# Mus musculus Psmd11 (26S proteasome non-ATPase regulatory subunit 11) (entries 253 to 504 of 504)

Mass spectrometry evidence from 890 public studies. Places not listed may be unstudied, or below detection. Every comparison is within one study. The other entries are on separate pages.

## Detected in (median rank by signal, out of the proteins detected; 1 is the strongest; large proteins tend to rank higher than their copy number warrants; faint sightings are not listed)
- synovial fluid; #560 of 2000 (1 study)
- intestinal villus; #410 of 1000 (1 study)
- suprachiasmatic nucleus; #500 of 1500 (1 study)
- aorta; #770 of 3600 (5 studies, 580 to 1800)
- peritoneal mast cells; #880 of 4700 (1 study)
- kidney; #920 of 5100 (27 studies, middle half 780 to 1300)
- small intestine; #930 of 5200 (3 studies, 470 to 1000)
- blood myeloid cells; #1000 of 6000 (1 study)
- primary hepatocytes; #920 of 4900 (2 studies, 660 to 1200)
- intestinal crypt (Paneth cell-enriched); #410 of 1000 (1 study)
- lung; #930 of 5000 (21 studies, middle half 620 to 1200)
- cecum; #860 of 4200 (1 study)
- muscle stem cells; #1000 of 5900 (2 studies, 910 to 1100)
- kidney abscess (Mus musculus with Staphylococcus aureus); #610 of 2100 (1 study)
- olfactory bulb; #810 of 3600 (3 studies, 480 to 960)
- nucleus accumbens; #820 of 3600 (2 studies, 620 to 1000)
- metaphase II oocytes; #550 of 1600 (1 study)
- forebrain; #940 of 4700 (2 studies, 760 to 1100)
- frontal cortex; #1000 of 5400 (2 studies, 890 to 1100)
- ear dermis; #610 of 2000 (1 study)
- subcutaneous white adipose tissue; #1100 of 6100 (3 studies, 840 to 1400)
- hippocampus; #890 of 4200 (44 studies, middle half 710 to 1100)
- brain; #920 of 4400 (46 studies, middle half 700 to 1200)
- E0771 cells; #1100 of 6000 (1 study)
- gonadal white adipocytes; #1200 of 7600 (1 study)
- colon epithelium (Mus musculus with Citrobacter rodentium); #1100 of 6300 (1 study)
- heart; #830 of 3400 (35 studies, middle half 620 to 1100)
- extensor digitorum longus muscle; #830 of 3400 (2 studies, 680 to 970)
- adipose tissue; #1100 of 6500 (1 study)
- tibialis anterior muscle; #640 of 2000 (3 studies, 230 to 730)
- spinal cord; #820 of 3300 (5 studies, 410 to 1300)
- corpus callosum; #1000 of 5100 (2 studies, 970 to 1100)
- intestinal smooth muscle; #450 of 960 (1 study)
- gastric epithelial cells; #970 of 4400 (1 study)
- calvaria; #990 of 4600 (1 study)
- abscess interface (Mus musculus with Staphylococcus aureus); #700 of 2200 (1 study)
- monocytic MDSCs; #650 of 1900 (1 study)
- cortex; #870 of 3400 (4 studies, 810 to 1300)
- brain endothelial cells; #990 of 4300 (5 studies, 770 to 1600)
- hypothalamus; #940 of 3900 (9 studies, middle half 710 to 1200)
- flexor digitorum brevis muscle; #620 of 1700 (1 study)
- prostate; #840 of 3100 (2 studies, 830 to 860)
- oocytes; #690 of 2000 (7 studies, 310 to 800)
- retina; #840 of 3000 (16 studies, middle half 690 to 970)
- quadriceps muscle; #850 of 3100 (3 studies, 720 to 860)
- kidney (Mus musculus with Mouse kidney parvovirus); #700 of 2100 (1 study)
- cortical GFP-negative cells; #970 of 3900 (2 studies, 690 to 1300)
- cerebellum; #940 of 3600 (11 studies, middle half 680 to 1200)
- cardiomyocytes; #670 of 1800 (3 studies, 640 to 690)
- blood plasma; #780 of 2400 (1 study)
- aortic root; #790 of 2400 (1 study)
- triceps brachii muscle; #720 of 2000 (1 study)
- jejunum; #1200 of 5400 (3 studies, 700 to 2200)
- aortic arch; #720 of 1900 (2 studies, 460 to 980)
- back skin dermis; #710 of 1900 (1 study)
- brown adipose tissue; #1000 of 3800 (12 studies, middle half 840 to 1200)
- bone marrow-derived macrophages (Mus musculus with Mycobacterium avium); #760 of 2100 (1 study)
- tear fluid; #590 of 1300 (2 studies, 520 to 670)
- pulmonary artery smooth muscle cells; #770 of 2200 (1 study)
- intestinal epithelial cells; #1400 of 7300 (1 study)
- dentate gyrus; #1000 of 3800 (2 studies, 840 to 1200)
- blood basophils; #1000 of 3700 (1 study)
- lacrimal gland; #650 of 1500 (1 study)
- splenic CD4+ T cells; #710 of 1700 (1 study)
- intestine; #1500 of 7600 (3 studies, 520 to 2300)
- small intestine epithelium; #1100 of 4200 (2 studies, 910 to 1400)
- RIL-175 cells; #780 of 1900 (1 study)
- colonic mucus; #720 of 1500 (1 study)
- cochlea; #680 of 1300 (1 study)
- cornea; #600 of 1000 (2 studies, 510 to 700)
- motor cortex; #870 of 2100 (1 study)
- cornea (Mus musculus with Homo sapiens); #550 of 830 (1 study)
- bone marrow stromal cells; #540 of 800 (1 study)
- LSK hematopoietic stem and progenitor cells; #750 of 1500 (1 study)
- liver-recruited macrophages; #1300 of 4600 (1 study)
- renal proximal tubule cells; #890 of 2000 (1 study)
- colon crypt stem cells; #800 of 1600 (1 study)
- colon absorptive progenitor cells; #820 of 1600 (1 study)
- colon enterocytes; #790 of 1500 (1 study)
- glomerulus; #1300 of 4200 (5 studies, 710 to 2000)
- type II pneumocytes; #820 of 1600 (1 study)
- ventral tegmental area; #1200 of 3200 (1 study)
- medial prefrontal cortex; #1100 of 2400 (1 study)
- saliva; #1200 of 2700 (1 study)
- middle cerebral artery; #730 of 1100 (1 study)
- induced regulatory T cells; #1400 of 3800 (1 study)
- Purkinje cells; #1200 of 2600 (1 study)
- superior mesenteric artery; #1100 of 2400 (1 study)
- cone photoreceptors; #780 of 1100 (1 study)
- circle of Willis; #1500 of 4000 (1 study)
- kidney cortex; #1100 of 1800 (1 study)
- activated CD4+ T cells; #1800 of 4600 (2 studies, 1500 to 2100)
- lineage-negative bone marrow cells; #1800 of 4000 (1 study)
- cerebrospinal fluid; #1900 of 2800 (1 study)

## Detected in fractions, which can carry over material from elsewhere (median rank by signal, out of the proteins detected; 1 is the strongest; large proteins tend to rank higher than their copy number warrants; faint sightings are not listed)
- brain endothelial cells, extracellular vesicles; #6 of 4900 (1 study)
- C2C12 cells, nucleus; #90 of 5800 (1 study)
- macrophages, ribosomes; #72 of 1400 (1 study)
- neocortex, 80S ribosomes; #110 of 2200 (1 study)
- embryonic fibroblasts, cytoplasm; #120 of 2000 (1 study)
- small intestinal epithelial cells, cytosol; #200 of 4900 (1 study)
- cortical neurons, membranes; #130 of 1900 (1 study)
- gastrocnemius muscle, soluble fraction; #210 of 4300 (1 study)
- heart left ventricle, soluble fraction; #200 of 3800 (1 study)
- bone marrow, cytoplasm; #280 of 7300 (1 study)
- mesothelial cells, cytosol; #220 of 4200 (1 study)
- embryonic stem cells, cytosol; #200 of 3300 (1 study)
- SCLC cells, extracellular vesicles; #190 of 2300 (1 study)
- C2C12 cells, extracellular vesicles; #94 of 540 (1 study)
- liver, extracellular vesicles; #160 of 1400 (1 study)
- C2C12 cells, cytoplasm; #390 of 6900 (1 study)
- liver, post-nuclear supernatant; #300 of 3800 (1 study)
- stem cells, chromatin; #330 of 4300 (1 study)
- embryonic stem cells, ribosome pellet; #140 of 730 (1 study)
- pancreas, soluble fraction; #330 of 4000 (1 study)
- embryonic stem cells, ribosome-associated proteins; #150 of 730 (1 study)
- astrocytes, culture medium; #330 of 3400 (1 study)
- hepatic stellate cells, cytosol; #320 of 3100 (1 study)
- embryonic fibroblasts, membranes; #350 of 3700 (1 study)
- cerebral cortex, synaptoneurosomes; #550 of 8600 (1 study)
- embryonic tissues, ribosomes; #140 of 570 (1 study)
- primary myoblasts, cytoplasm; #370 of 3800 (1 study)
- J774 macrophages, light membranes; #340 of 3100 (1 study)
- neocortex, polysomes; #270 of 2000 (1 study)
- small intestinal epithelial cells, membranes; #500 of 6400 (1 study)
- mesothelial cells, membranes; #490 of 6000 (1 study)
- lung, nuclear extract; #560 of 7400 (1 study)
- liver, cytoplasm; #550 of 6600 (1 study)
- MH-S cells, extracellular vesicles; #490 of 4300 (1 study)
- retina, membranes; #490 of 4200 (1 study)
- tail tendon, soluble fraction; #380 of 2600 (1 study)
- brain endothelial cells, culture medium; #350 of 2000 (1 study)
- cytotoxic T cells, extracellular vesicles; #300 of 1500 (1 study)
- cortical cultures, culture medium (Mus musculus with Human alphaherpesvirus 1); #390 of 2600 (1 study)
- cortical neuron soma, soma; #590 of 5800 (1 study)
- pancreatic cancer cells, culture medium; #410 of 2800 (1 study)
- liver, nuclear extract; #640 of 6500 (1 study)
- skeletal muscle, cytosol; #310 of 1500 (1 study)
- kidney, nuclear extract; #690 of 7200 (1 study)
- reprogrammed hepatocytes, culture medium; #340 of 1700 (1 study)
- brain microvessels, microvascular fragments; #800 of 9100 (1 study)
- dermal microvascular endothelial cells, extracellular vesicles; #500 of 3300 (1 study)
- MIN6 cells, extracellular vesicles; #280 of 1100 (1 study)
- cortical neuron neurites, neurites; #610 of 4500 (1 study)
- hippocampus, cytosol; #800 of 7800 (1 study)
- testis, 80S ribosomes; #340 of 1400 (1 study)
- cerebral cortex, cytosol; #830 of 8200 (1 study)
- liver, membranes; #550 of 3500 (1 study)
- cerebral cortex, synaptic fraction; #380 of 1700 (1 study)
- TKE2 cells, extracellular vesicles; #330 of 1200 (1 study)
- embryonic fibroblasts, chromatin gradient fraction 2; #430 of 1900 (1 study)
- bone marrow neutrophils, neutrophil extracellular traps; #680 of 4600 (1 study)
- skeletal muscle, soluble fraction; #570 of 3100 (1 study)
- cortical cultures, culture medium; #520 of 2500 (1 study)
- GT1-7 cells, mitochondria; #630 of 3400 (1 study)
- heart, membranes; #750 of 4900 (1 study)
- brain, synaptic vesicles; #600 of 3100 (1 study)
- primary hepatocytes, insoluble fraction; #520 of 2200 (1 study)
- embryonic stem cells, nucleus; #810 of 5400 (2 studies, 420 to 1200)
- iKras PDAC cells, OOPS organic phase; #570 of 2600 (1 study)
- GT1-7 cells, light organelle pellet; #670 of 3500 (1 study)
- liver, nucleus; #600 of 2800 (1 study)
- Engelbreth-Holm-Swarm sarcoma, extracellular matrix; #460 of 1600 (1 study)
- T-cell blasts, exosomes; #660 of 3100 (1 study)
- brain, synaptoneurosomes; #770 of 4300 (1 study)
- frontal cortex, synaptosomes; #660 of 3000 (1 study)
- bone marrow neutrophils, neutrophil extracellular traps (Mus musculus with SFTS virus); #780 of 4200 (1 study)
- 9091 pancreatic cancer cells, culture medium; #640 of 2700 (1 study)
- intestinal organoids, mitochondria; #660 of 2700 (1 study)
- 8661 pancreatic cancer cells, culture medium; #690 of 2600 (1 study)
- retina photoreceptor segments, photoreceptor segments; #750 of 3000 (1 study)
- T-cell blasts, T-cell immunological synaptosomes; #810 of 3300 (1 study)
- epiblast stem cells, chromatin; #890 of 4000 (1 study)
- cancer-associated fibroblasts, culture medium; #840 of 3400 (1 study)
- embryonic stem cells, mitotic chromosomes; #810 of 3100 (1 study)
- hippocampus, synaptosomes; #1000 of 4900 (4 studies, 380 to 2000)
- early differentiated embryonic stem cells, chromatin; #970 of 4200 (1 study)
- inferior colliculus, synaptosome-enriched P2 fraction; #1000 of 4700 (1 study)
- retina outer nuclear layer, outer nuclear layer; #870 of 3200 (1 study)
- hepatic stellate cells, membranes; #980 of 3900 (1 study)
- bone marrow, membranes; #1500 of 8500 (1 study)
- gonadal white adipocytes, culture medium; #1400 of 6900 (1 study)
- cerebral cortex, synaptosomes; #1400 of 6400 (2 studies, 1100 to 1700)
- brain, extracellular vesicles; #1100 of 3700 (1 study)
- striatum, synaptosomes; #1500 of 7800 (1 study)
- embryonic stem cells, chromatin; #1500 of 5400 (2 studies, 740 to 2400)

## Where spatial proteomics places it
- proteasome; kidney, liver, tibialis anterior muscle, E14TG2a cells
- cytosol; RAW264.7 cells

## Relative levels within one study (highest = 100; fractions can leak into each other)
- blastocyst 100, morula 59, 8-cell embryo 35, 4-cell embryo 35, down to 1-cell embryo 25
- liver 100, brain 57, kidney 55
- thymus 100, spleen 71, lung 15, kidney 6
- blastocyst 100, morula 72, 8-cell embryo 64, MII oocytes 44, down to late 1-cell embryo 36
- fractions of neural stem cells: cytosol 100, whole 56, nucleus 15
- fractions of 4T1 cells: small extracellular vesicles 100, 2800 g pellet 70, large extracellular vesicles 67, blebbisomes 54, down to motile vesicles 7

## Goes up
- high-fat diet vs regular chow diet, 3 months [aorta of Ldlr-deficient mice]: 1.7-fold (n=4)
- activated vs naive [primary B cells from mouse lymph nodes]: 1.6-fold (n=3)
- TLR9 ligand added vs none, in wild-type B cells stimulated with anti-IgM and anti-CD40 [splenic CD23+ B cells from mice, purified and stimulated in vitro]: 1.4-fold (n=4)
- TLR9 ligand added vs none, in Rock1 knockout B cells stimulated with anti-IgM and anti-CD40 [splenic CD23+ B cells from mice, purified and stimulated in vitro]: 1.4-fold (n=4)
- anti-IgM + anti-CD40 (40 h) vs naive [B cells purified from lymph nodes of adult C57BL/6 mice]: 1.6-fold (n=3)
- blastocyst vs full-grown oocyte [blastocysts from C57BL/6J female x PWK/PhJ male mice, cultured in vitro from 8-cell embryos vs full-grown oocytes of C57BL/6J female mice]: 1.8-fold (n=2)
- medium from Atg7 knockout adipocytes vs medium from wild type adipocytes, both on high-fat diet [medium conditioned for 24 h by gonadal white adipose tissue adipocytes from high-fat-diet-fed mice]: 1.7-fold (n=4)
- cardiac-specific Cox10 knockout vs wild type [heart of young mice]: 1.3-fold (n=5)
- hepatocyte-specific Atg7 knockout vs control [cytoplasmic fraction of livers from 3-month-old C57BL/6 mice]: 1.5-fold
- 5 µM MG132 vs DMSO, 8 h [detergent-insoluble fraction of mouse Neuro-2a neuroblastoma cells]: 2.6-fold (n=3)
- 24 h 2D culture of primary hepatocytes vs whole liver [primary hepatocytes isolated from liver of adult male C57BL/6NTac mice and 2D-cultured vs liver of adult male C57BL/6NTac mice]: 1.9-fold (n=8)
- repeated LPS stimulation (LPS-tolerant) vs single LPS stimulation [serum-free culture medium (secretome) of mouse RAW264.7 macrophages]: 2.5-fold (n=4)
- activated (CD11a-positive) vs control (CD11a-negative) CD4+ T cells, in wild-type mice [flow-sorted splenic CD4+ T cells from Plasmodium chabaudi-infected mice at day 6 of infection]: 1.6-fold (n=3)
- activated (CD11a-positive) vs control (CD11a-negative) CD4+ T cells, in P2rx7 knockout mice [flow-sorted splenic CD4+ T cells from Plasmodium chabaudi-infected mice at day 6 of infection]: 1.5-fold (n=3)

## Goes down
- M1 polarisation vs M0, wild-type macrophages [conditioned medium (secretome) of cultured wild-type mouse bone marrow-derived macrophages]: 1.6-fold (n=4)
- 3 months vs 1 month old, wild type [crude synaptic vesicle fraction from brains of mice]: 1.5-fold (n=3)
- 12 weeks high-fat diet vs chow diet, in wild type [brown adipose tissue of mice]: 1.5-fold (n=4)
- NRF1 knockout vs control [liver of adult C57BL/6 mice]: 2.2-fold (n=12)
- day 21 vs day 7 of osteogenic differentiation [matrix vesicles isolated from extracellular matrix of MC3T3-E1 mouse osteoblast cultures]: 2.4-fold (n=3)
- valinomycin with oleic acid vs valinomycin alone [mouse NIH-3T3 fibroblasts]: 2.3-fold (n=3)
- old vs young [back skin of mice]: 1.5-fold (n=4)

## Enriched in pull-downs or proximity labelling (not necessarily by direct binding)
- anti-EZH2 pull-down vs IgG control [immunoprecipitates from the cytoplasmic fraction of mouse B16 melanoma cells]: 2.7-fold (n=3)
- doxycycline-induced V2 complementation vs no doxycycline [BiCAP GFP-trap pull-downs of FAM134B1-Venus fragment complexes from C2C12 myotubes]: 2.5-fold (n=4)
- wild-type bait pull-down vs control pull-down [affinity pull-downs from cultured mouse cells]: 2.4-fold (n=3)
- AMPK-alpha pull-down vs normal IgG pull-down, after sham injury [immunoprecipitates from lysed sciatic dorsal root ganglia of adult mice]: 7.8-fold (n=2)
- AMPK-alpha pull-down vs normal IgG pull-down, after sciatic nerve axotomy [immunoprecipitates from lysed sciatic dorsal root ganglia of adult mice]: 31-fold (n=2)
- FLAG-Eif4a2 PTC pull-down vs empty FLAG vector [anti-FLAG pull-downs from Eif4a2-knockout mouse embryonic stem cells]: 3.7-fold (n=3)
- RACK2 pull-down vs beads without RACK2 [pull-downs with avidin beads from mouse liver lysate]: 3.4-fold (n=2)
- APEX2-CCNF biotinylation with biotin-phenol vs without biotin-phenol [streptavidin pull-downs from mouse N2a cells stably expressing myc-APEX2-CCNF]: 3.5-fold (n=3)
- wild-type Cplx4 peptide pull-down vs SNARE-binding-deficient mutant Cplx4 peptide pull-down [Cplx4 peptide affinity purifications from detergent extracts of adult mouse retina]: 2.1-fold (n=6, technical repeats)
- R3 peptide pull-down vs A3 control peptide pull-down [pull-downs with biotinylated peptides from sciatic nerve axoplasm of mice]: quantified only in R3 peptide (n=3)
- R4 peptide pull-down vs N4 control peptide pull-down [pull-downs with biotinylated peptides from sciatic nerve axoplasm of mice]: quantified only in R4 peptide (n=3)

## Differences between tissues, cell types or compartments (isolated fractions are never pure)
- MoVes vs small EVs [extracellular vesicles from mouse 4T1 breast cancer cells]: 12-fold lower (n=3)
- MoVes vs large EVs [extracellular vesicles from mouse 4T1 breast cancer cells]: 11-fold lower (n=3)
- brain capillary fraction vs whole brain lysate [Mus musculus]: 2.8-fold lower (n=4)
- cerebellum vs hippocampus, males [Mus musculus synaptic membranes]: 1.7-fold higher (n=4)
- dorsal spinal cord vs dorsal root ganglia [Mus musculus]: 1.7-fold lower (n=6)
- kidney vs liver, ZT10 [Mus musculus nuclear extract]: 1.6-fold lower (n=3)
- abscess vs cortex, 4 days post infection [Mus musculus]: 3-fold higher (n=3)
- liver vs brain [Mus musculus]: 1.8-fold higher (n=2)
- pericentric heterochromatin vs whole nuclei, liver [Mus musculus liver]: 56-fold lower (n=3)
- liver vs brain [Mus musculus]: 1.7-fold higher (n=2)
- lung vs kidney [Mus musculus]: 2.2-fold higher (n=3)
- lung vs liver [Mus musculus membranes]: 3.1-fold higher (n=3)
- nucleus vs whole cell input [mouse neural stem cells]: 3.8-fold lower (n=4)
- nucleus vs cytosol [mouse neural stem cells]: 6.6-fold lower (n=4)
- type IIa vs type I fibers [myosin-heavy-chain-immunolabeled, laser-microdissected skeletal muscle fibers from soleus and tibialis anterior of wild-type mice]: 3.3-fold lower (n=13)
- type IIb vs type I fibers [myosin-heavy-chain-immunolabeled, laser-microdissected skeletal muscle fibers from soleus and tibialis anterior of wild-type mice]: 12-fold lower (n=15)
- type IIx vs type I fibers [myosin-heavy-chain-immunolabeled, laser-microdissected skeletal muscle fibers from soleus and tibialis anterior of wild-type mice]: 14-fold lower (n=13)
- TIS vs parental cell lysate [Mus musculus T-cell blasts]: 4.6-fold lower (n=3)
- TIS vs parental cell lysate [Mus musculus T-cell blasts]: 2-fold lower (n=3)

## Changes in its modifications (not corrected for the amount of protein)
- S14 phosphorylation (Q8BG32): JAK2 V617F vs wild-type JAK2, both untreated [mouse Ba/F3 pro-B cells expressing JAK2]: quantified only in WT untreated (n=4)
- S14 phosphorylation (Q8BG32): P301S (PS19) tauopathy model vs wild type [brain (anterior left hemisphere) of mice]: 1.6-fold higher (n=4)
- S14 phosphorylation (Q8BG32): 30 min of epiblast-like cell induction vs untreated [mouse embryonic stem cells (E14TG2a) differentiated towards epiblast-like cells]: 4.5-fold lower (n=4)
- S14 phosphorylation (Q8BG32): 1 h of epiblast-like cell induction vs untreated [mouse embryonic stem cells (E14TG2a) differentiated towards epiblast-like cells]: 5.6-fold lower (n=4)
- S14 phosphorylation (Q8BG32): 24 h of epiblast-like cell induction vs untreated [mouse embryonic stem cells (E14TG2a) differentiated towards epiblast-like cells]: 4.9-fold lower (n=4)
- S14 phosphorylation (Q8BG32): enalapril and metoprolol vs saline, in sham-operated mice [left ventricle tissue of adult mice]: 3.5-fold lower (n=6)
- S14 phosphorylation (Q8BG32): pilocarpine-induced status epilepticus vs mock treatment, both 4 h after, diazepam given to both [hippocampus of adult male C57BL/6N mice]: 1.3-fold lower (n=4)
- S14 phosphorylation (Q8BG32): AgRP neuron-activating transgene vs control genotype, both with intact Npy, 4 h stimulation [liver of mice]: 2.1-fold lower (n=6)